**Proteome of IDO1-low tumour cells laser-microdissected from human high-grade serous ovarian cancer [1-359 of 7185]**

Tumour cells with low IDO1 staining were cut by laser microdissection from high-grade serous ovarian cancer tissue sections, and their proteins were measured by deep visual proteomics. IDO1 (indoleamine 2,3-dioxygenase 1) breaks down tryptophan and is induced by interferon-gamma signalling. It is usually seen as helping tumours evade immunity, but this study found that interferon-gamma kills ovarian cancer cells through IDO1 and tryptophan depletion, and that IDO1 inhibitors promote cancer cell survival. Its expression varies from cell to cell within these tumours, so IDO1-low cells serve as the counterpart to IDO1-high cells from the same tumours.

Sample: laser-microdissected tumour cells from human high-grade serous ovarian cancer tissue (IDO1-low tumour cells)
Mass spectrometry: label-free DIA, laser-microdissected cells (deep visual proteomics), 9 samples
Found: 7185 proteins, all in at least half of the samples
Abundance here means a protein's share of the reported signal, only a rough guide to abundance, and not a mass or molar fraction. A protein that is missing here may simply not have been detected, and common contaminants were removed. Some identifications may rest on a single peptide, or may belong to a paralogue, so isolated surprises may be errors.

Rank,Gene name,Description,Amount (%),Detected in
1,H2AC20/H2AC18,Histone H2A type 2-C,6.7,9/9
2,H2BC18,Histone H2B type 2-F,3.1,9/9
3,H4C1,Histone H4,2,9/9
4,ACTB/ACTG1,"Actin, cytoplasmic 1",1.1,9/9
5,KRT19,"Keratin, type I cytoskeletal 19",0.96,9/9
6,KRT8,"Keratin, type II cytoskeletal 8",0.9,9/9
7,UBB,Polyubiquitin-B,0.73,9/9
8,EEF1A1,Elongation factor 1-alpha 1,0.71,9/9
9,H1-4,Histone H1.4,0.67,9/9
10,HSP90AB1,Heat shock protein HSP 90-beta,0.62,9/9
11,ENO1,Alpha-enolase,0.59,9/9
12,TUBB,Tubulin beta chain,0.58,9/9
13,KRT18,"Keratin, type I cytoskeletal 18",0.5,9/9
14,HNRNPA2B1,Heterogeneous nuclear ribonucleoproteins A2/B1,0.49,9/9
15,TUBA1A,Tubulin alpha-1A chain,0.41,9/9
16,HSPB1,Heat shock protein beta-1,0.41,9/9
17,PKM,Pyruvate kinase PKM,0.41,9/9
18,HSPA8,Heat shock cognate 71 kDa protein,0.41,9/9
19,YWHAE,14-3-3 protein epsilon,0.37,9/9
20,HNRNPA1,Heterogeneous nuclear ribonucleoprotein A1,0.33,9/9
21,H1-5,Histone H1.5,0.33,9/9
22,PRDX1,Peroxiredoxin-1,0.32,9/9
23,PPIA,Peptidyl-prolyl cis-trans isomerase A,0.31,9/9
24,PRDX6,Peroxiredoxin-6,0.31,9/9
25,NCL,Nucleolin,0.3,9/9
26,PDIA3,Protein disulfide-isomerase A3,0.29,9/9
27,HSPA5,Endoplasmic reticulum chaperone BiP,0.29,9/9
28,HSP90B1,Endoplasmin,0.27,9/9
29,YWHAZ,14-3-3 protein zeta/delta,0.27,9/9
30,SFPQ,"Splicing factor, proline- and glutamine-rich",0.26,9/9
31,SRSF3,Serine/arginine-rich splicing factor 3,0.26,9/9
32,FBL,rRNA 2'-O-methyltransferase fibrillarin,0.25,9/9
33,TUBA4A,Tubulin alpha-4A chain,0.25,9/9
34,ANXA2,Annexin A2,0.24,9/9
35,PRDX5,"Peroxiredoxin-5, mitochondrial",0.24,9/9
36,LMNA,Prelamin-A/C,0.24,9/9
37,PGK1,Phosphoglycerate kinase 1,0.24,9/9
38,ALDOA,Fructose-bisphosphate aldolase A,0.24,9/9
39,IDH2,"Isocitrate dehydrogenase [NADP], mitochondrial",0.24,9/9
40,TPI1,Triosephosphate isomerase,0.23,9/9
41,HNRNPC,Heterogeneous nuclear ribonucleoproteins C1/C2,0.23,9/9
42,NONO,Non-POU domain-containing octamer-binding protein,0.22,9/9
43,HNRNPK,Heterogeneous nuclear ribonucleoprotein K,0.22,9/9
44,PFN1,Profilin-1,0.22,9/9
45,HSP90AA1,Heat shock protein HSP 90-alpha,0.22,9/9
46,NPM1,Nucleophosmin,0.22,9/9
47,KRT7,"Keratin, type II cytoskeletal 7",0.21,9/9
48,DDX39B,Spliceosome RNA helicase DDX39B,0.21,9/9
49,LDHA,L-lactate dehydrogenase A chain,0.2,9/9
50,FUS,RNA-binding protein FUS,0.2,9/9
51,RPL6,Large ribosomal subunit protein eL6,0.19,9/9
52,MACROH2A1,Core histone macro-H2A.1,0.19,9/9
53,HSPE1,"10 kDa heat shock protein, mitochondrial",0.19,9/9
54,TUBB4B,Tubulin beta-4B chain,0.19,9/9
55,HBB,Hemoglobin subunit beta,0.18,9/9
56,RPL27A,Large ribosomal subunit protein uL15,0.18,9/9
57,ATP5F1A,"ATP synthase F(1) complex subunit alpha, mitochondrial",0.17,9/9
58,DDX17,Probable ATP-dependent RNA helicase DDX17,0.16,9/9
59,ASS1,Argininosuccinate synthase,0.16,9/9
60,PHB2,Prohibitin-2,0.16,9/9
61,MDH2,"Malate dehydrogenase, mitochondrial",0.16,9/9
62,ATP5F1B,"ATP synthase F(1) complex subunit beta, mitochondrial",0.16,9/9
63,GAPDH,Glyceraldehyde-3-phosphate dehydrogenase,0.15,9/9
64,TAGLN2,Transgelin-2,0.15,9/9
65,HSPD1,"60 kDa heat shock protein, mitochondrial",0.15,9/9
66,CFL1,Cofilin-1,0.15,9/9
67,HSPA9,"Stress-70 protein, mitochondrial",0.15,9/9
68,HNRNPD,Heterogeneous nuclear ribonucleoprotein D0,0.15,9/9
69,MSN,Moesin,0.15,9/9
70,RBMX,"RNA-binding motif protein, X chromosome",0.14,9/9
71,RPS6,Small ribosomal subunit protein eS6,0.14,9/9
72,HNRNPA3,Heterogeneous nuclear ribonucleoprotein A3,0.14,9/9
73,RAN,GTP-binding nuclear protein Ran,0.14,9/9
74,SNU13,NHP2-like protein 1,0.14,9/9
75,HNRNPR,Heterogeneous nuclear ribonucleoprotein R,0.14,9/9
76,LMNB1,Lamin-B1,0.14,9/9
77,HNRNPM,Heterogeneous nuclear ribonucleoprotein M,0.14,9/9
78,VIM,Vimentin,0.13,9/9
79,H3-7,Histone H3-7,0.13,9/9
80,RPS9,Small ribosomal subunit protein uS4,0.13,9/9
81,ACTN4,Alpha-actinin-4,0.13,9/9
82,TXN,Thioredoxin,0.13,9/9
83,RPS18,Small ribosomal subunit protein uS13,0.13,9/9
84,PHB1,Prohibitin 1,0.13,9/9
85,FUBP1,Far upstream element-binding protein 1,0.13,9/9
86,ANXA5,Annexin A5,0.13,9/9
87,RPL13,Large ribosomal subunit protein eL13,0.13,9/9
88,SNRPD3,Small nuclear ribonucleoprotein Sm D3,0.12,9/9
89,RPL8,Large ribosomal subunit protein uL2,0.12,9/9
90,RACK1,Small ribosomal subunit protein RACK1,0.12,9/9
91,ANP32A,Acidic leucine-rich nuclear phosphoprotein 32 family member A,0.12,9/9
92,TUFM,"Elongation factor Tu, mitochondrial",0.12,9/9
93,S100A11,Protein S100-A11,0.12,9/9
94,UBA1,Ubiquitin-like modifier-activating enzyme 1,0.12,9/9
95,DHX9,ATP-dependent RNA helicase A,0.12,9/9
96,RPSA,Small ribosomal subunit protein uS2,0.12,9/9
97,AK2,"Adenylate kinase 2, mitochondrial",0.12,9/9
98,PPIB,Peptidyl-prolyl cis-trans isomerase B,0.12,9/9
99,AHCY,Adenosylhomocysteinase,0.11,9/9
100,PLEC,Plectin,0.11,9/9
101,H2BC26,Histone H2B type 3-B,0.11,9/9
102,SRSF7,Serine/arginine-rich splicing factor 7,0.11,9/9
103,RPS14,Small ribosomal subunit protein uS11,0.11,9/9
104,LRPPRC,"Leucine-rich PPR motif-containing protein, mitochondrial",0.11,9/9
105,GSTP1,Glutathione S-transferase P,0.11,9/9
106,RPL12,Large ribosomal subunit protein uL11,0.11,9/9
107,XRCC6,X-ray repair cross-complementing protein 6,0.11,9/9
108,SLC25A5,ADP/ATP translocase 2,0.11,9/9
109,DSP,Desmoplakin,0.1,9/9
110,SET,Protein SET,0.1,9/9
111,RPS8,Small ribosomal subunit protein eS8,0.1,9/9
112,RPL7A,Large ribosomal subunit protein eL8,0.1,9/9
113,FLNA,Filamin-A,0.1,9/9
114,SSB,Lupus La protein,0.1,9/9
115,TBC1D30,TBC1 domain family member 30,0.1,9/9
116,PRDX2,Peroxiredoxin-2,0.1,9/9
117,HP1BP3,Heterochromatin protein 1-binding protein 3,0.1,9/9
118,ILF2,Interleukin enhancer-binding factor 2,0.099,9/9
119,HNRNPF,Heterogeneous nuclear ribonucleoprotein F,0.099,9/9
120,HSPA1A/HSPA1B,Heat shock 70 kDa protein 1A,0.099,9/9
121,RPL23A,Large ribosomal subunit protein uL23,0.098,9/9
122,EEF1D,Elongation factor 1-delta,0.098,9/9
123,PARK7,Parkinson disease protein 7,0.097,9/9
124,SRSF6,Serine/arginine-rich splicing factor 6,0.097,9/9
125,HNRNPU,Heterogeneous nuclear ribonucleoprotein U,0.096,9/9
126,EIF4A1,Eukaryotic initiation factor 4A-I,0.095,9/9
127,TPM4,Tropomyosin alpha-4 chain,0.095,9/9
128,SRI,Sorcin,0.095,9/9
129,KHDRBS1,"KH domain-containing, RNA-binding, signal transduction-associated protein 1",0.095,9/9
130,CKB,Creatine kinase B-type,0.094,9/9
131,PCBP1,Poly(rC)-binding protein 1,0.094,9/9
132,NME1,Nucleoside diphosphate kinase A,0.093,9/9
133,TRIM28,Transcription intermediary factor 1-beta,0.093,9/9
134,SFN,14-3-3 protein sigma,0.093,9/9
135,YWHAB,14-3-3 protein beta/alpha,0.092,9/9
136,HDGF,Hepatoma-derived growth factor,0.092,9/9
137,S100A6,Protein S100-A6,0.092,9/9
138,RPS13,Small ribosomal subunit protein uS15,0.089,9/9
139,ANXA1,Annexin A1,0.089,9/9
140,H1-0,Histone H1.0,0.088,9/9
141,PPA1,Inorganic pyrophosphatase,0.088,9/9
142,PDIA6,Protein disulfide-isomerase A6,0.088,9/9
143,CS,"Citrate synthase, mitochondrial",0.088,9/9
144,EIF4G1,Eukaryotic translation initiation factor 4 gamma 1,0.088,9/9
145,HMGB1,High mobility group protein B1,0.087,9/9
146,MIF,Macrophage migration inhibitory factor,0.087,9/9
147,RPL22,Large ribosomal subunit protein eL22,0.086,9/9
148,BCAM,Basal cell adhesion molecule,0.086,9/9
149,LDHB,L-lactate dehydrogenase B chain,0.086,9/9
150,PRKCSH,Glucosidase 2 subunit beta,0.085,9/9
151,TMEM109,Voltage-gated monoatomic cation channel TMEM109,0.085,9/9
152,TPM3,Tropomyosin alpha-3 chain,0.084,9/9
153,HNRNPL,Heterogeneous nuclear ribonucleoprotein L,0.084,9/9
154,SNRPD2,Small nuclear ribonucleoprotein Sm D2,0.084,9/9
155,H2AZ1/H2AZ2,Histone H2A.Z,0.084,9/9
156,MT-CO2,Cytochrome c oxidase subunit 2,0.084,9/9
157,MYL6,Myosin light polypeptide 6,0.083,9/9
158,CALR,Calreticulin,0.083,9/9
159,GANAB,Neutral alpha-glucosidase AB,0.083,9/9
160,SRP9,Signal recognition particle 9 kDa protein,0.083,9/9
161,RPS16,Small ribosomal subunit protein uS9,0.083,9/9
162,ARF4,ADP-ribosylation factor 4,0.083,9/9
163,EEF2,Elongation factor 2,0.083,9/9
164,RPS3,Small ribosomal subunit protein uS3,0.082,9/9
165,XRCC5,X-ray repair cross-complementing protein 5,0.082,9/9
166,PDIA4,Protein disulfide-isomerase A4,0.082,9/9
167,RPS4X,"Small ribosomal subunit protein eS4, X isoform",0.082,9/9
168,MYH9,Myosin-9,0.081,9/9
169,IGHG1,Immunoglobulin heavy constant gamma 1,0.08,9/9
170,RPS25,Small ribosomal subunit protein eS25,0.079,9/9
171,PEBP1,Phosphatidylethanolamine-binding protein 1,0.079,9/9
172,ARPC3,Actin-related protein 2/3 complex subunit 3,0.079,9/9
173,UCHL1,Ubiquitin carboxyl-terminal hydrolase isozyme L1,0.078,8/9
174,RPL7,Large ribosomal subunit protein uL30,0.077,9/9
175,PCBP2,Poly(rC)-binding protein 2,0.077,9/9
176,EEF1G,Elongation factor 1-gamma,0.077,9/9
177,SNRPN,Small nuclear ribonucleoprotein-associated protein N,0.076,9/9
178,STIP1,Stress-induced-phosphoprotein 1,0.076,9/9
179,PRKDC,DNA-dependent protein kinase catalytic subunit,0.076,9/9
180,SUB1,Activated RNA polymerase II transcriptional coactivator p15,0.076,9/9
181,FABP5,Fatty acid-binding protein 5,0.075,9/9
182,KHSRP,Far upstream element-binding protein 2,0.075,9/9
183,SNRNP70,U1 small nuclear ribonucleoprotein 70 kDa,0.075,9/9
184,CTSD,Cathepsin D,0.075,9/9
185,EWSR1,RNA-binding protein EWS,0.074,9/9
186,ARPC4,Actin-related protein 2/3 complex subunit 4,0.074,9/9
187,CANX,Calnexin,0.074,9/9
188,HADH,"Hydroxyacyl-coenzyme A dehydrogenase, mitochondrial",0.073,9/9
189,TKT,Transketolase,0.073,9/9
190,TMED9,Transmembrane emp24 domain-containing protein 9,0.073,9/9
191,RPL35,Large ribosomal subunit protein uL29,0.072,9/9
192,ILF3,Interleukin enhancer-binding factor 3,0.071,9/9
193,RAB15,Ras-related protein Rab-15,0.071,9/9
194,IDH1,Isocitrate dehydrogenase [NADP] cytoplasmic,0.071,9/9
195,RALY,RNA-binding protein Raly,0.071,9/9
196,RBM14,RNA-binding protein 14,0.07,9/9
197,ACTBL2,Beta-actin-like protein 2,0.07,8/9
198,RPN1,Dolichyl-diphosphooligosaccharide--protein glycosyltransferase subunit 1,0.07,9/9
199,RTN4,Reticulon-4,0.07,9/9
200,CLIC1,Chloride intracellular channel protein 1,0.069,9/9
201,RPL4,Large ribosomal subunit protein uL4,0.069,9/9
202,RPS11,Small ribosomal subunit protein uS17,0.069,9/9
203,GSN,Gelsolin,0.068,9/9
204,RPS2,Small ribosomal subunit protein uS5,0.068,9/9
205,RCC2,Protein RCC2,0.068,9/9
206,SRSF2,Serine/arginine-rich splicing factor 2,0.068,9/9
207,PSMA1,Proteasome subunit alpha type-1,0.068,9/9
208,SELENBP1,Methanethiol oxidase,0.067,9/9
209,SSBP1,"Single-stranded DNA-binding protein, mitochondrial",0.067,9/9
210,RPL18,Large ribosomal subunit protein eL18,0.067,9/9
211,PHGDH,D-3-phosphoglycerate dehydrogenase,0.067,9/9
212,PSME1,Proteasome activator complex subunit 1,0.066,9/9
213,YWHAH,14-3-3 protein eta,0.066,9/9
214,HNRNPA0,Heterogeneous nuclear ribonucleoprotein A0,0.066,9/9
215,GPI,Glucose-6-phosphate isomerase,0.066,9/9
216,YWHAG,14-3-3 protein gamma,0.066,9/9
217,PABPC1,Polyadenylate-binding protein 1,0.066,9/9
218,SULT1A1,Sulfotransferase 1A1,0.065,9/9
219,VCP,Transitional endoplasmic reticulum ATPase,0.065,9/9
220,PAFAH1B3,Platelet-activating factor acetylhydrolase IB subunit alpha1,0.065,9/9
221,KATNAL2,Katanin p60 ATPase-containing subunit A-like 2,0.064,7/9
222,RPL10A,Large ribosomal subunit protein uL1,0.064,9/9
223,FUBP3,Far upstream element-binding protein 3,0.064,9/9
224,PUF60,Poly(U)-binding-splicing factor PUF60,0.064,9/9
225,UBE2V2,Ubiquitin-conjugating enzyme E2 variant 2,0.064,9/9
226,UGP2,UTP--glucose-1-phosphate uridylyltransferase,0.064,9/9
227,RPLP2,Large ribosomal subunit protein P2,0.063,9/9
228,S100A10,Protein S100-A10,0.063,9/9
229,NOP56,Nucleolar protein 56,0.063,9/9
230,AHNAK,Neuroblast differentiation-associated protein AHNAK,0.063,9/9
231,SAMHD1,Deoxynucleoside triphosphate triphosphohydrolase SAMHD1,0.062,9/9
232,ELAVL1,ELAV-like protein 1,0.062,9/9
233,FAU,Ubiquitin-like FUBI-ribosomal protein eS30 fusion protein,0.061,9/9
234,SF3B1,Splicing factor 3B subunit 1,0.061,9/9
235,CAPS,Calcyphosin,0.061,9/9
236,BRD10,Uncharacterized bromodomain-containing protein 10,0.061,9/9
237,PGRMC1,Membrane-associated progesterone receptor component 1,0.061,9/9
238,CNDP2,Cytosolic non-specific dipeptidase,0.06,9/9
239,CKAP4,Cytoskeleton-associated protein 4,0.06,9/9
240,GNAI2,Guanine nucleotide-binding protein G(i) subunit alpha-2,0.06,9/9
241,ALDH2,"Aldehyde dehydrogenase, mitochondrial",0.06,9/9
242,OGT,UDP-N-acetylglucosamine--peptide N-acetylglucosaminyltransferase 110 kDa subunit,0.06,9/9
243,NOP58,Nucleolar protein 58,0.06,9/9
244,LMAN2,Vesicular integral-membrane protein VIP36,0.059,9/9
245,H2AC21,Histone H2A type 2-B,0.059,9/9
246,RAB7A,Ras-related protein Rab-7a,0.059,9/9
247,GDI2,Rab GDP dissociation inhibitor beta,0.059,9/9
248,EIF4A3,Eukaryotic initiation factor 4A-III,0.058,9/9
249,SUPT16H,FACT complex subunit SPT16,0.058,9/9
250,GSTO1,Glutathione S-transferase omega-1,0.058,9/9
251,CCT3,T-complex protein 1 subunit gamma,0.058,9/9
252,PAFAH1B2,Platelet-activating factor acetylhydrolase IB subunit alpha2,0.058,9/9
253,RPL14,Large ribosomal subunit protein eL14,0.058,9/9
254,RPL23,Large ribosomal subunit protein uL14,0.058,9/9
255,P4HB,Protein disulfide-isomerase,0.057,9/9
256,RPS3A,Small ribosomal subunit protein eS1,0.057,9/9
257,APMAP,Adipocyte plasma membrane-associated protein,0.057,9/9
258,EIF3A,Eukaryotic translation initiation factor 3 subunit A,0.057,9/9
259,SRSF1,Serine/arginine-rich splicing factor 1,0.056,9/9
260,DECR1,"2,4-dienoyl-CoA reductase [(3E)-enoyl-CoA-producing], mitochondrial",0.056,9/9
261,H3C1/H3-3A/H3C15,Histone H3.1,0.056,9/9
262,TCP1,T-complex protein 1 subunit alpha,0.056,9/9
263,HBA1,Hemoglobin subunit alpha,0.056,9/9
264,STAT1,Signal transducer and activator of transcription 1-alpha/beta,0.056,9/9
265,FSCN1,Fascin,0.056,9/9
266,HNRNPAB,Heterogeneous nuclear ribonucleoprotein A/B,0.056,9/9
267,SHROOM3,Protein Shroom3,0.056,9/9
268,SERPINA1,Alpha-1-antitrypsin,0.055,9/9
269,TALDO1,Transaldolase,0.055,9/9
270,RPLP0,Large ribosomal subunit protein uL10,0.055,9/9
271,PARP1,Poly [ADP-ribose] polymerase 1,0.054,9/9
272,OTUB1,Ubiquitin thioesterase OTUB1,0.054,9/9
273,SLC25A24,Mitochondrial adenyl nucleotide antiporter SLC25A24,0.054,9/9
274,ABHD11,sn-1-specific diacylglycerol lipase ABHD11,0.054,9/9
275,SLC25A3,Solute carrier family 25 member 3,0.054,9/9
276,APEX1,DNA repair nuclease/redox regulator APEX1,0.054,9/9
277,API5,Apoptosis inhibitor 5,0.054,9/9
278,SUMO1,Small ubiquitin-related modifier 1,0.054,9/9
279,ATP1A1,Sodium/potassium-transporting ATPase subunit alpha-1,0.054,9/9
280,DDOST,Dolichyl-diphosphooligosaccharide--protein glycosyltransferase 48 kDa subunit,0.054,9/9
281,NUP93,Nuclear pore complex protein Nup93,0.053,9/9
282,GLO1,Lactoylglutathione lyase,0.053,9/9
283,PGLS,6-phosphogluconolactonase,0.053,9/9
284,EZR,Ezrin,0.053,9/9
285,GMPS,GMP synthase [glutamine-hydrolyzing],0.053,9/9
286,USP14,Ubiquitin carboxyl-terminal hydrolase 14,0.052,9/9
287,EEF1B2,Elongation factor 1-beta,0.052,9/9
288,LGALS1,Galectin-1,0.052,9/9
289,HLA-A,"HLA class I histocompatibility antigen, A alpha chain",0.052,9/9
290,MYL1,"Myosin light chain 1/3, skeletal muscle isoform",0.052,9/9
291,UQCRC1,"Cytochrome b-c1 complex subunit 1, mitochondrial",0.052,9/9
292,NUCKS1,Nuclear ubiquitous casein and cyclin-dependent kinase substrate 1,0.052,9/9
293,DDB1,DNA damage-binding protein 1,0.052,9/9
294,RUVBL2,RuvB-like 2,0.052,9/9
295,UBE2N,Ubiquitin-conjugating enzyme E2 N,0.052,9/9
296,CRABP2,Cellular retinoic acid-binding protein 2,0.051,9/9
297,LYPLA1,Acyl-protein thioesterase 1,0.051,9/9
298,MAL2,Protein MAL2,0.051,9/9
299,HNRNPDL,Heterogeneous nuclear ribonucleoprotein D-like,0.051,9/9
300,CAPZA1,F-actin-capping protein subunit alpha-1,0.051,9/9
301,TF,Serotransferrin,0.051,9/9
302,YWHAQ,14-3-3 protein theta,0.051,9/9
303,PFKL,"ATP-dependent 6-phosphofructokinase, liver type",0.051,9/9
304,PTBP1,Polypyrimidine tract-binding protein 1,0.051,9/9
305,PSMA5,Proteasome subunit alpha type-5,0.05,9/9
306,STMN1,Stathmin,0.05,9/9
307,MAPK3,Mitogen-activated protein kinase 3,0.05,9/9
308,MGST2,Microsomal glutathione S-transferase 2,0.05,9/9
309,RPL9,Large ribosomal subunit protein uL6,0.05,9/9
310,RBBP7,Histone-binding protein RBBP7,0.05,9/9
311,SSRP1,FACT complex subunit SSRP1,0.05,9/9
312,RPL15,Large ribosomal subunit protein eL15,0.05,9/9
313,SARNP,SAP domain-containing ribonucleoprotein,0.05,9/9
314,PGD,"6-phosphogluconate dehydrogenase, decarboxylating",0.05,9/9
315,DDT,D-dopachrome decarboxylase,0.05,9/9
316,U2AF2,Splicing factor U2AF 65 kDa subunit,0.05,9/9
317,NUMA1,Nuclear mitotic apparatus protein 1,0.05,9/9
318,MDH1,"Malate dehydrogenase, cytoplasmic",0.05,9/9
319,HNRNPUL2,Heterogeneous nuclear ribonucleoprotein U-like protein 2,0.049,9/9
320,EIF6,Eukaryotic translation initiation factor 6,0.049,9/9
321,PPP1CA,Serine/threonine-protein phosphatase PP1-alpha catalytic subunit,0.049,9/9
322,RUVBL1,RuvB-like 1,0.049,9/9
323,GET3,ATPase GET3,0.049,9/9
324,ATP5F1C,"ATP synthase F(1) complex subunit gamma, mitochondrial",0.048,9/9
325,SNRPA,U1 small nuclear ribonucleoprotein A,0.048,9/9
326,AKR1A1,Aldo-keto reductase family 1 member A1,0.048,9/9
327,CCT8,T-complex protein 1 subunit theta,0.048,9/9
328,BCLAF1,Bcl-2-associated transcription factor 1,0.048,9/9
329,HADHB,"Trifunctional enzyme subunit beta, mitochondrial",0.048,9/9
330,RPS5,Small ribosomal subunit protein uS7,0.048,9/9
331,RPL13A,Large ribosomal subunit protein uL13,0.048,9/9
332,BCAP31,B-cell receptor-associated protein 31,0.048,9/9
333,WDR1,WD repeat-containing protein 1,0.048,9/9
334,GTF2I,General transcription factor II-I,0.048,9/9
335,ACTG2,"Actin, gamma-enteric smooth muscle",0.048,9/9
336,MACROH2A2,Core histone macro-H2A.2,0.047,9/9
337,RPL35A,Large ribosomal subunit protein eL33,0.047,9/9
338,ACTR3,Actin-related protein 3,0.047,9/9
339,WIZ,Protein Wiz,0.047,9/9
340,BANF1,Barrier-to-autointegration factor,0.047,9/9
341,SUMO2,Small ubiquitin-related modifier 2,0.046,9/9
342,SNRPA1,U2 small nuclear ribonucleoprotein A',0.046,9/9
343,RCC1,Regulator of chromosome condensation,0.046,9/9
344,CAND1,Cullin-associated NEDD8-dissociated protein 1,0.046,9/9
345,VAV3,"Isoform of Q9UKW4, Guanine nucleotide exchange factor VAV3",0.046,9/9
346,COX6C,Cytochrome c oxidase subunit 6C,0.046,9/9
347,HDAC1,Histone deacetylase 1,0.046,9/9
348,RPL26,Large ribosomal subunit protein uL24,0.046,9/9
349,IMPDH2,Inosine-5'-monophosphate dehydrogenase 2,0.046,9/9
350,RPL34,Large ribosomal subunit protein eL34,0.045,9/9
351,LGALS3BP,Galectin-3-binding protein,0.045,9/9
352,MATR3,Matrin-3,0.045,9/9
353,RPS15A,Small ribosomal subunit protein uS8,0.045,9/9
354,CAPG,Macrophage-capping protein,0.045,9/9
355,PSMD6,26S proteasome non-ATPase regulatory subunit 6,0.045,9/9
356,EIF4H,Eukaryotic translation initiation factor 4H,0.045,9/9
357,DNAH8,Dynein axonemal heavy chain 8,0.045,9/9
358,DPYSL3,Dihydropyrimidinase-related protein 3,0.044,9/9
359,SSR4,Translocon-associated protein subunit delta,0.044,9/9

Histones lead the list, as is typical for small numbers of microdissected cells, where chromatin makes up a large part of the material. Keratins 7, 8, 18 and 19 rank high, consistent with the simple epithelial origin of serous carcinoma.